Neurospora crassa ala alanine transaminase

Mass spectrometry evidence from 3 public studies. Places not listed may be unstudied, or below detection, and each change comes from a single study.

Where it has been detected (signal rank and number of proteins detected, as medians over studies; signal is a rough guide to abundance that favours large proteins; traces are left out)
- conidia; #580 of 3600 (1 study)
- cultured cells; #790 of 3200 (2 studies, 690 to 890)
- mycelium; #1100 of 3600 (1 study)